Title: Prickle-like protein 1 (Prickle1), Mus musculus

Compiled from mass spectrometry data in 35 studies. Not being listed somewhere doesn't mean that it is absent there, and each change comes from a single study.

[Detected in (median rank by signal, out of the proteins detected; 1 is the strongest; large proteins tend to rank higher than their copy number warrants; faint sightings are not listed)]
- retina — no. 1900 of 7300 (3 studies, 1200 to 4200)
- thymus — no. 2200 of 8000 (1 study)
- mini-oocytes — no. 2600 of 6000 (1 study)
- full-grown oocytes — no. 2400 of 4200 (1 study)
- Hepa 1-6 cells — no. 3600 of 7800 (1 study)
- hippocampus — no. 3600 of 6500 (5 studies, 2600 to 4700)
- gonadal white adipocytes — no. 4100 of 7600 (1 study)
- prefrontal cortex — no. 3800 of 6300 (2 studies, 3500 to 4100)
- late 1-cell embryo — no. 3500 of 5200 (2 studies, 3400 to 3600)
- cerebral cortex — no. 3900 of 6600 (3 studies, 3700 to 4100)
- brain — no. 4400 of 7600 (5 studies, 2900 to 5200)
- anterior presomitic mesoderm — no. 4700 of 7800 (1 study)
- cortical neurons — no. 5000 of 8600 (1 study)
- somites — no. 5100 of 7800 (1 study)
- lung — no. 6000 of 9700 (1 study)
- liver — no. 6900 of 11000 (1 study)

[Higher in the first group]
- untreated culture for 12 h vs 0 h — cultured early preimplantation embryos of mice — 4.5× (n=2)
- 6-AN/Cys@ZIF-8 (24 h) vs untreated — mouse Hepa1-6 hepatoma cells — 2× (n=4)
- late 1-cell embryo vs MII oocyte — mouse oocytes and preimplantation embryos — 2.3× (n=3)

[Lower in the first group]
- cycloheximide (12 h) vs untreated (12 h) — cultured early preimplantation embryos of mice — quantified only in Control 12 h (n=2)
- late 2-cell embryo vs late 1-cell embryo — mouse oocytes and preimplantation embryos — 3.6× (n=3)
- IgE and IL-33 vs untreated — cultured primary mouse mast cells — 1.6× (n=4)
- IgE, IL-4 and IL-33 vs untreated — cultured primary mouse mast cells — 2.1× (n=4)
- Ndufs4 knockout vs non-targeting control — allograft tumors of mouse melanoma cells grown in C57BL/6 mice — 1.7× (n=4)
- 8F mini-oocytes (day 21) vs in vivo fully grown oocytes — oocyte-like cells (mini-oocytes) induced in culture from mouse embryonic stem cells vs fully grown oocytes collected from ovaries of mice — 2.6× (n=3)

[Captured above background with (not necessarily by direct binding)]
- anti-RBM5 rabbit antibody pull-down vs no-antibody control, wild type — brain tissue of wild-type and R6/2 Huntington's disease model mice, co-immunoprecipitation — quantified only in WT RBM5 rabbit Ab (n=4)
- PSD95 turboID vs cytosolic turboID — streptavidin pull-downs of biotinylated proteins from mouse cortical neurons — 3.8× (n=2)
- PSD95 turboID vs no turboID — streptavidin pull-downs of biotinylated proteins from mouse cortical neurons — quantified only in PSD95 turboID (n=2)
- PSD95 intrabody-TurboID vs control TurboID, wild-type mice, 1 month — biotinylated proteins captured from hippocampal CA1 pyramidal neurons of mice — 4.5× (n=4)
- PSD95 intrabody-TurboID vs control TurboID, AppNL-G-F mice, 1 month — biotinylated proteins captured from hippocampal CA1 pyramidal neurons of mice — 4.2× (n=4)
- PSD95 intrabody-TurboID vs control TurboID, wild-type mice, 6 months — biotinylated proteins captured from hippocampal CA1 pyramidal neurons of mice — 3.9× (n=4)
- PSD95 intrabody-TurboID vs control TurboID, AppNL-G-F mice, 6 months — biotinylated proteins captured from hippocampal CA1 pyramidal neurons of mice — 4.3× (n=4); this study has 4 more such comparisons
- PSD-targeted TurboID vs no TurboID — streptavidin pull-downs from somatosensory cortex of Tlx3-Cre mice (layer 5 IT neurons) — quantified only in Tlx3 PSD (n=2)
- PSD-targeted TurboID vs cytoplasmic TurboID — streptavidin pull-downs from somatosensory cortex of Tlx3-Cre mice (layer 5 IT neurons) — 3.3× (n=3)
- PSD-targeted TurboID vs no TurboID — streptavidin pull-downs from somatosensory cortex of Sim1-Cre mice (layer 5 PT neurons) — quantified only in Sim1 PSD (n=2)
- PSD-targeted TurboID vs cytoplasmic TurboID — streptavidin pull-downs from somatosensory cortex of Sim1-Cre mice (layer 5 PT neurons) — 2.7× (n=3)

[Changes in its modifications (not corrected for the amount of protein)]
- S101 phosphorylation (UID45987): 1 Gy X-rays vs unirradiated, 5 min after irradiation — mouse IB10 embryonic stem cells — 8× lower (n=6)
- S101 phosphorylation (UID45987): 0.1 Gy X-rays vs unirradiated, 0.5 h after irradiation — mouse IB10 embryonic stem cells — 3.6× lower (n=6)
- S101 phosphorylation (UID45987): 1 Gy X-rays vs unirradiated, 0.5 h after irradiation — mouse IB10 embryonic stem cells — 3.9× lower (n=6)
- S101 phosphorylation (UID45987): 0.1 Gy X-rays vs unirradiated, 24 h after irradiation — mouse IB10 embryonic stem cells — 9.3× lower (n=6)
- S101 phosphorylation (UID45987): 1 Gy X-rays vs unirradiated, 24 h after irradiation — mouse IB10 embryonic stem cells — 19× lower (n=6)
- S592 phosphorylation (Q3U5C7): TNF vs untreated, both insulin-stimulated — mouse 3T3-L1 adipocytes differentiated in culture — 1.9× lower (n=4)
- S592 phosphorylation (Q3U5C7): HBSS starvation (1 h) vs fed DMEM, in ULK1-re-expressing cells — ULK1/ULK2 double knockout mouse embryonic fibroblasts — 1.7× lower (n=5)
- Y794 phosphotyrosine (Q3U5C7): Fgfr2 lacking exon 18 vs full-length Fgfr2 — mouse NMuMG mammary epithelial cells stably expressing the indicated construct — quantified only in Fgfr2-dE18 (n=3)